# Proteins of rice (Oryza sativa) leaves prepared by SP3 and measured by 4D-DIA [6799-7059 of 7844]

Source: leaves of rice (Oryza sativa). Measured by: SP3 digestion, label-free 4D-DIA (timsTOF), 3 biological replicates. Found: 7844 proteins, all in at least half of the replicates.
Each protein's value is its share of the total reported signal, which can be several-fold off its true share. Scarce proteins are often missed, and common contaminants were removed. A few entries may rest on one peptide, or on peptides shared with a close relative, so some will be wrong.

6799. OSJNBa0038K02.39 Protein DETOXIFICATION; 10 ppm, detected in 2 of 3
6800. Os11g0107600 PRA1 family protein; 10 ppm
6801. Os06g0238000 RING-type E3 ubiquitin transferase; 10 ppm
6802. OsJ_33116 Uncharacterized protein; 10 ppm
6803. LOC_Os10g21280 Ribulose bisphosphate carboxylase large chain; 10 ppm
6804. Os02g0590400 Acyltransferase (46.9 kD) (1H765); 10 ppm
6805. OsJ_34895 Ubiquitin-like protease family profile domain-containing protein; 10 ppm
6806. Os06g0163300 Os06g0163300 protein; 10 ppm
6807. OJ1344_B01.33 Serine protease; 10 ppm
6808. Os04g0470300 OSJNBa0089K21.3 protein; 10 ppm
6809. OsJ_07742 Chalcone synthase; 10 ppm
6810. Os06g0703800 Os06g0703800 protein; 10 ppm
6811. mdr6 MDR-like ABC transporter; 10 ppm
6812. Os03g0146500 Os03g0146500 protein; 10 ppm
6813. Os06g0609600 Calcium-binding EF hand-like protein; 10 ppm
6814. OsJ_34325 ubiquitinyl hydrolase 1; 10 ppm
6815. LOC_Os03g53720 non-specific serine/threonine protein kinase; 10 ppm
6816. Os04g0489600 Os04g0489600 protein; 10 ppm
6817. TTA Protein TITANIA; 10 ppm
6818. Os01g0196500 PRA1 family protein; 10 ppm
6819. Os05g0389400 Os05g0389400 protein; 10 ppm
6820. OsJ_09421 WAT1-related protein; 10 ppm
6821. Os01g0504500 Protein DETOXIFICATION; 10 ppm
6822. Os01g0139000 Reticulon-like protein; 10 ppm, detected in 2 of 3
6823. Os04g0455600 OSJNBa0006M15.14 protein; 10 ppm
6824. Os02g0803200 Small ribosomal subunit protein uS15c; 10 ppm
6825. Os08g0530300 Exocyst subunit Exo70 family protein; 10 ppm
6826. Os05g0543100 Clathrin; 10 ppm
6827. Os01g0805400 Glycosyltransferase; 10 ppm, detected in 2 of 3
6828. OSJNBa0011L07.15 OSJNBa0011L07.15 protein; 10 ppm
6829. ESV1 Protein EARLY STARVATION 1, chloroplastic; 10 ppm, detected in 2 of 3
6830. PHR Deoxyribodipyrimidine photo-lyase; 10 ppm
6831. rpl22 Large ribosomal subunit protein uL22c; 10 ppm
6832. TGAL9 Transcription factor TGAL9; 10 ppm
6833. Os02g0666800 Os02g0666800 protein; 10 ppm
6834. OsJ_04339 Uncharacterized protein; 10 ppm
6835. Os01g0167500 Glucose-6-phosphate/phosphate-tranlocator; 10 ppm
6836. POLD2 DNA polymerase delta small subunit; 10 ppm
6837. Os04g0337000 Os04g0337000 protein; 10 ppm
6838. OsJ_24147 Fiber protein Fb34; 10 ppm
6839. QSOX1 Sulfhydryl oxidase 1; 10 ppm
6840. LOC_Os11g05700 ABC transporter, putative; 9.9 ppm
6841. OsJ_10941 Uncharacterized protein; 9.9 ppm
6842. Os05g0482501 Os05g0482501 protein; 9.9 ppm
6843. Os05g0129900 Os05g0129900 protein; 9.9 ppm, detected in 2 of 3
6844. P0418E08.117 Os07g0241800 protein; 9.9 ppm
6845. Os03g0346900 Os03g0346900 protein; 9.9 ppm
6846. OsJ_28300 AT-hook motif nuclear-localized protein; 9.9 ppm
6847. Os06g0725000 Os06g0725000 protein; 9.9 ppm
6848. P0470D12.132 MSP1(Mitochondrial sorting of proteins) protein; 9.9 ppm
6849. Os03g0215000 Os03g0215000 protein; 9.9 ppm
6850. OSJNBa0014O06.7 Large ribosomal subunit protein mL43; 9.9 ppm
6851. Os04g0540600 Aldehyde dehydrogenase; 9.9 ppm
6852. Os07g0655400 Os07g0655400 protein; 9.8 ppm
6853. OSJNBa0079B05.7 DNA2-NAM7 helicase family protein; 9.8 ppm
6854. Os02g0101100 Os02g0101100 protein; 9.8 ppm
6855. OsJ_12783 Uncharacterized protein; 9.8 ppm
6856. Os01g0612000 Os01g0612000 protein; 9.8 ppm
6857. P0566A10.33-2 Uncharacterized protein; 9.8 ppm
6858. OSJNBa0040E01.11 DUF3598 domain-containing protein; 9.8 ppm
6859. P0048D08.129 Alpha-rhamnosidase-like protein; 9.8 ppm
6860. OJ1773_H01.101 Guanine nucleotide-exchange protein GEP2; 9.8 ppm
6861. OsJ_16734 Uncharacterized protein; 9.8 ppm
6862. Os01g0921100 Os01g0921100 protein; 9.8 ppm
6863. LOC_Os11g31680 Retrotransposon protein, putative, unclassified, expressed; 9.8 ppm, detected in 2 of 3
6864. OsJ_10362 Uncharacterized protein; 9.7 ppm
6865. Os02g0831100 Zinc finger CCCH domain-containing protein 19; 9.7 ppm
6866. 2ODD11 2-oxoglutarate-dependent dioxygenase 11; 9.7 ppm
6867. Os08g0504600 Os08g0504600 protein; 9.7 ppm
6868. OJ1092_A07.115 Alpha 1,4-glycosyltransferase domain-containing protein; 9.7 ppm
6869. Os01g0265000 geranylgeranyl diphosphate reductase; 9.7 ppm
6870. Os01g0911800 Heavy meromyosin-like; 9.7 ppm
6871. OsJ_05757 Ultraviolet-B receptor UVR8; 9.7 ppm
6872. Os05g0132100 Long-chain-fatty-acid--CoA ligase; 9.7 ppm
6873. Os06g0275900 Adaptor protein kanadaptin; 9.7 ppm
6874. Os02g0192400 Os02g0192400 protein; 9.7 ppm
6875. OsJ_34625 Uncharacterized protein; 9.6 ppm
6876. Os03g0440200 Os03g0440200 protein; 9.6 ppm
6877. Os09g0345500 Os09g0345500 protein; 9.6 ppm
6878. Os09g0551300 Nucleolar protein; 9.6 ppm
6879. Os02g0208600 Os02g0208600 protein; 9.6 ppm
6880. Os06g0494100 Receptor-like serine/threonine-protein kinase; 9.6 ppm
6881. P0264G11.1-2 Peroxidase; 9.6 ppm
6882. CYP701A6 Ent-kaurene oxidase 2; 9.6 ppm
6883. WNK2 Probable serine/threonine-protein kinase WNK2; 9.6 ppm
6884. Os08g0106501 Os08g0106501 protein; 9.6 ppm
6885. Os05g0414200 Os05g0414200 protein; 9.6 ppm
6886. Os02g0300700 Eukaryotic translation initiation factor 4C; 9.6 ppm
6887. Os09g0296900 Os09g0296900 protein; 9.6 ppm
6888. OsJ_06080 Cupin type-1 domain-containing protein; 9.5 ppm, detected in 2 of 3
6889. Os08g0386900 Os08g0386900 protein; 9.5 ppm, detected in 2 of 3
6890. Os03g0213300 Os03g0213300 protein; 9.5 ppm
6891. OsJ_34675 Uncharacterized protein; 9.5 ppm
6892. Os01g0942900 Os01g0942900 protein; 9.5 ppm
6893. Os12g0431100 Os12g0431100 protein; 9.5 ppm
6894. Os05g0392200 Os05g0392200 protein; 9.5 ppm, detected in 2 of 3
6895. Os03g0728800 DEAD-box ATP-dependent RNA helicase 16; 9.5 ppm
6896. OsJ_04455 SMC hinge domain-containing protein; 9.5 ppm
6897. RAR1 Cysteine and histidine-rich domain-containing protein RAR1; 9.5 ppm
6898. Os05g0299200 Os05g0299200 protein; 9.5 ppm
6899. Os06g0160400 Os06g0160400 protein; 9.5 ppm
6900. Os02g0608550 Acetolactate synthase small subunit; 9.5 ppm
6901. Os03g0292800 Os03g0292800 protein; 9.5 ppm
6902. Os05g0468800 Os05g0468800 protein; 9.5 ppm
6903. OsJ_31499 Phospholipid-transporting ATPase; 9.5 ppm
6904. CDKC-2 Cyclin-dependent kinase C-2; 9.4 ppm
6905. OsJ_12596 Peptidase C1A papain C-terminal domain-containing protein; 9.4 ppm
6906. Os05g0341600 Ras-related protein Rab-21; 9.4 ppm
6907. Os03g0811700 Os03g0811700 protein; 9.4 ppm
6908. Os05g0424300 Cytochrome P450; 9.4 ppm
6909. OJ1112_E07.19 ER lumen protein-retaining receptor-like; 9.4 ppm
6910. NIN1 Neutral/alkaline invertase 1, mitochondrial; 9.4 ppm
6911. B7F1Y4 cDNA clone:002-156-B04, full insert sequence; 9.4 ppm
6912. OsJ_07042 Late embryogenesis abundant protein LEA-2 subgroup domain-containing protein; 9.4 ppm
6913. Os03g0131300 Os03g0131300 protein; 9.4 ppm
6914. ARP3 Actin-related protein 3; 9.4 ppm
6915. Os12g0178700 Os12g0178700 protein; 9.4 ppm
6916. Os09g0272900 Os09g0272900 protein; 9.4 ppm
6917. Os12g0638400 Os12g0638400 protein; 9.4 ppm
6918. Os09g0491740 Os09g0491740 protein; 9.3 ppm
6919. CSLC7 Probable xyloglucan glycosyltransferase 7; 9.3 ppm
6920. Os01g0311500 Os01g0311500 protein; 9.3 ppm
6921. Os02g0205000 Os02g0205000 protein; 9.3 ppm
6922. FH14/FH8/FH4/… Formin-like protein 14; 9.3 ppm
6923. Os05g0346400 Os05g0346400 protein; 9.3 ppm
6924. Os08g0200400 KH domain protein; 9.3 ppm
6925. OsJ_25279 Dirigent protein; 9.3 ppm, detected in 2 of 3
6926. PIPK1 Phosphatidylinositol 4-phosphate 5-kinase 1; 9.3 ppm
6927. Os12g0127200 Os12g0127200 protein; 9.3 ppm
6928. Os03g0694700 Os03g0694700 protein; 9.3 ppm
6929. OJ1134F05.19 Abscisic acid-induced protein; 9.3 ppm
6930. Os02g0280100 Os02g0280100 protein; 9.2 ppm
6931. P0637D03.44-1 Glycine cleavage system H protein; 9.2 ppm
6932. Os01g0801000 DNA-(apurinic or apyrimidinic site) endonuclease; 9.2 ppm
6933. Os07g0681000 Os07g0681000 protein; 9.2 ppm
6934. Os05g0462500 Os05g0462500 protein; 9.2 ppm
6935. Os07g0134500 Os07g0134500 protein; 9.2 ppm
6936. MPK11 Mitogen-activated protein kinase 11; 9.2 ppm
6937. Os07g0544900 Os07g0544900 protein; 9.2 ppm
6938. OsJ_21404 Phospholipid-transporting ATPase; 9.2 ppm
6939. CMT3 DNA (cytosine-5)-methyltransferase CMT3; 9.2 ppm
6940. Os02g0244600 Os02g0244600 protein; 9.2 ppm
6941. LOC_Os11g40540 Os11g0620400 protein; 9.2 ppm
6942. Os01g0649000 Os01g0649000 protein; 9.2 ppm
6943. Os01g0866600 Os01g0866600 protein; 9.2 ppm
6944. OsJ_35199 R3H-associated N-terminal domain-containing protein; 9.2 ppm
6945. OsJ_25042 Uncharacterized protein; 9.2 ppm
6946. OsJ_05300 Uncharacterized protein; 9.2 ppm
6947. LOL3 Protein LOL3; 9.2 ppm
6948. FEN1A Flap endonuclease 1-A; 9.2 ppm
6949. P0524G08.115 Os07g0641600 protein; 9.2 ppm
6950. P0538C01.23 MutT/nudix protein-like; 9.2 ppm
6951. Os03g0241900 Os03g0241900 protein; 9.2 ppm
6952. OJ1442_E05.18 Forever young oxidoreductase; 9.2 ppm
6953. Os03g0125800 Os03g0125800 protein; 9.2 ppm
6954. OsJ_00078 Histone deacetylase interacting domain-containing protein; 9.1 ppm
6955. MRS2-B Magnesium transporter MRS2-B; 9.1 ppm
6956. Os06g0700000 cDNA clone:J033109K01, full insert sequence; 9.1 ppm
6957. Os04g0609600 Probable protein phosphatase 2C 44; 9.1 ppm
6958. OsJ_08875 Myosin2; 9.1 ppm
6959. Os02g0564100 PHD finger protein ALFIN-LIKE 7; 9.1 ppm
6960. KU80 ATP-dependent DNA helicase 2 subunit KU80; 9.1 ppm
6961. Os05g0337400 Os05g0337400 protein; 9.1 ppm
6962. Os03g0218500 Os03g0218500 protein; 9.1 ppm
6963. Os11g0634800 Adenylyl-sulfate kinase; 9.1 ppm
6964. OsJ_19271 Uncharacterized protein; 9.1 ppm
6965. Os01g0108000 Os01g0108000 protein; 9.1 ppm
6966. OSJNBb0093E13.3 Cell differentiation protein; 9.1 ppm
6967. Os09g0363800 Os09g0363800 protein; 9 ppm
6968. Os05g0108100 Os05g0108100 protein; 9 ppm
6969. Os05g0520100 Nuclear pore complex protein NUP35; 9 ppm
6970. OJ1113_A10.31-2 Signal recognition particle receptor; 9 ppm
6971. Os06g0227200 Os06g0227200 protein; 9 ppm
6972. Os04g0306800 OSJNBa0023J03.10 protein; 9 ppm
6973. Os01g0963400 Thioredoxin Y, chloroplastic; 9 ppm
6974. Os03g0738900 Os03g0738900 protein; 9 ppm
6975. Os01g0868300 DNA polymerase alpha catalytic subunit; 9 ppm
6976. LOC_Os10g38080 Os10g0524600 protein; 9 ppm
6977. OsJ_25794 Acetyltransferase; 9 ppm
6978. GluB-5 Glutelin; 9 ppm, detected in 2 of 3
6979. OsJ_19165 non-specific serine/threonine protein kinase; 9 ppm
6980. Os04g0641000 DNA-directed RNA polymerase subunit beta; 9 ppm
6981. OsJ_12121 FMP27/BLTP2/Hobbit GFWDK motif-containing RBG unit domain-containing protein; 9 ppm
6982. Os08g0269800 Os08g0269800 protein; 9 ppm
6983. Os02g0747500 HVA22-like protein; 9 ppm, detected in 2 of 3
6984. Os02g0456800 Os02g0456800 protein; 9 ppm
6985. P0035F12.17-1 Os01g0900800 protein; 9 ppm
6986. Os03g0333100 Os03g0333100 protein; 9 ppm
6987. OsJ_10624 Hexosyltransferase; 9 ppm
6988. GRXS10 Monothiol glutaredoxin-S10; 9 ppm
6989. Os09g0560700 Molybdenum cofactor sulfurase protein-like; 9 ppm
6990. OJ1174_H11.9 At4g15545-like C-terminal domain-containing protein; 9 ppm
6991. Os04g0628400 Os04g0628400 protein; 9 ppm
6992. Os12g0437800 Os12g0437800 protein; 9 ppm
6993. OsJ_26103 Uncharacterized protein; 8.9 ppm
6994. OJ1664_D08.104 BZIP protein; 8.9 ppm
6995. Os01g0773100 Dymeclin; 8.9 ppm
6996. OSH45 Homeobox protein knotted-1-like 13; 8.9 ppm
6997. Os03g0288700 Os03g0288700 protein; 8.9 ppm, detected in 2 of 3
6998. OsJ_05291 Uncharacterized protein; 8.9 ppm
6999. P0605G01.13 chitinase; 8.9 ppm, detected in 2 of 3
7000. Os02g0720200 Microtubule-associated protein MAP65-1a; 8.9 ppm
7001. G1L8 Protein G1-like8; 8.8 ppm
7002. Os01g0237750 Os01g0237750 protein; 8.8 ppm
7003. Os04g0434900 Os04g0434900 protein; 8.8 ppm
7004. OsJ_03587 Uncharacterized protein; 8.8 ppm, detected in 2 of 3
7005. B1144G04.45-2 YTH domain-containing family protein; 8.8 ppm
7006. Os03g0854300 Expressed protein; 8.8 ppm
7007. OJ1439_F07.4-1 UBX domain-containing protein; 8.8 ppm
7008. CDKE-1 Cyclin-dependent kinase E-1; 8.8 ppm
7009. Os01g0593500 Os01g0593500 protein; 8.8 ppm
7010. ATG5 Autophagy protein 5; 8.8 ppm
7011. Os05g0463900 Os05g0463900 protein; 8.8 ppm, detected in 2 of 3
7012. OsJ_21148 polynucleotide adenylyltransferase; 8.8 ppm
7013. PIR7B Esterase PIR7B; 8.7 ppm
7014. Os08g0110700 Os08g0110700 protein; 8.7 ppm
7015. OsJ_18482 PsbP C-terminal domain-containing protein; 8.7 ppm
7016. OsJ_33001 signal-recognition-particle GTPase; 8.7 ppm
7017. OSJNBa0065H10.10 OSJNBa0065H10.10 protein; 8.7 ppm
7018. Os06g0199200 Os06g0199200 protein; 8.7 ppm
7019. OSJNBb0060I05.12 PLAC8 family protein; 8.7 ppm
7020. OJ1568_D07.5-1 Homeobox domain-containing protein; 8.7 ppm
7021. Os01g0796500 Os01g0796500 protein; 8.6 ppm
7022. OsJ_26771 Uncharacterized protein; 8.6 ppm
7023. OsJ_36905 Ubiquitin carboxyl-terminal hydrolase; 8.6 ppm
7024. OJ1012B02.3 Receptor ser/thr protein; 8.6 ppm
7025. P0516G10.12-1 Os02g0740400 protein; 8.6 ppm
7026. Os03g0324600 Os03g0324600 protein; 8.6 ppm
7027. Os03g0305600 Os03g0305600 protein; 8.6 ppm
7028. OsJ_12581 UspA domain-containing protein; 8.6 ppm
7029. PYL5 Abscisic acid receptor PYL5; 8.6 ppm
7030. Os02g0610800 Protein TAB2 homolog, chloroplastic; 8.6 ppm
7031. Os01g0958200 non-specific serine/threonine protein kinase; 8.6 ppm
7032. Os08g0239000 Os08g0239000 protein; 8.5 ppm
7033. P0450B04.3-1 Cytochrome P450 71C4; 8.5 ppm
7034. OsJ_11427 Virilizer N-terminal domain-containing protein; 8.5 ppm
7035. OSJNBa0052F07.12 Splicing factor Cactin; 8.5 ppm
7036. Os01g0168200 Thioredoxin H4-1; 8.5 ppm
7037. Os03g0343700 Os03g0343700 protein; 8.5 ppm
7038. Os03g0234900 Peroxidase; 8.5 ppm
7039. PXG Peroxygenase; 8.5 ppm, detected in 2 of 3
7040. OsJ_20551 Uncharacterized protein; 8.5 ppm
7041. OsJ_01210 Pre-mRNA-splicing factor SPF27; 8.5 ppm
7042. OsJ_35340 Peptidase S59 domain-containing protein; 8.5 ppm
7043. Os03g0231800 Squalene monooxygenase; 8.5 ppm
7044. Os02g0788500 Os02g0788500 protein; 8.5 ppm
7045. MRS2-C Magnesium transporter MRS2-C; 8.5 ppm
7046. OsJ_20350 P-type H(+)-exporting transporter; 8.4 ppm
7047. Os12g0123900 Os12g0123900 protein; 8.4 ppm
7048. Os01g0880800 Stearoyl-[acyl-carrier-protein] 9-desaturase 1, chloroplastic; 8.4 ppm
7049. Os01g0770000 Os01g0770000 protein; 8.4 ppm
7050. Os01g0338200 Os01g0338200 protein; 8.4 ppm
7051. Os01g0898500 Patatin; 8.4 ppm
7052. OsJ_12187 Uncharacterized protein; 8.4 ppm
7053. Os01g0111400 Os01g0111400 protein; 8.4 ppm
7054. Os04g0685100 Ribosome biogenesis regulatory protein; 8.4 ppm
7055. Os02g0712600 non-specific serine/threonine protein kinase; 8.4 ppm
7056. MSRA5 Peptide methionine sulfoxide reductase A5; 8.4 ppm, detected in 2 of 3
7057. Os05g0134300 Putative RNA polymerase II subunit B1 CTD phosphatase RPAP2 homolog; 8.4 ppm
7058. OsJ_06396 Uncharacterized protein; 8.4 ppm, detected in 2 of 3
7059. Os01g0865400 Os01g0865400 protein; 8.4 ppm